## CNAG_05904 – Small subunit ribosomal protein S14 in Cryptococcus neoformans [J9VUD6]

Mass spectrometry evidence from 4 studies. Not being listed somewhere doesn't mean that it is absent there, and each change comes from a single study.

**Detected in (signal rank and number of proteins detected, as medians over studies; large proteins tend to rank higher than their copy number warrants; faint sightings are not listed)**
• cultured cells | rank 120 of 2700 (3 studies, 100 to 160)

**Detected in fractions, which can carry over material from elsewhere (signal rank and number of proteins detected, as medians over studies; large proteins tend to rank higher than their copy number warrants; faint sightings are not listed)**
• cultured cells, cytoplasm | rank 160 of 820 (1 study)

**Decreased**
• Cryptococcus neoformans KN99 cells; DMEM at 37°C and 5% CO2 vs YPD at 30°C, wild type: 1.6x (n=4)